Plasmodium falciparum PF3D7_0512900 (AKAP-like protein)

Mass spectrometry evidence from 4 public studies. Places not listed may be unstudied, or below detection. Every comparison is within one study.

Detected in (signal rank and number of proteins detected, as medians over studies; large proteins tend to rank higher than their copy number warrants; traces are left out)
- stage V gametocytes — no. 1300 of 2300 (1 study)
- asexual blood stage (Plasmodium falciparum with Homo sapiens) — no. 2800 of 5900 (1 study)
- cultured cells — no. 2300 of 3800 (2 studies, 2100 to 2500)
- gametocytes — no. 2800 of 4300 (1 study)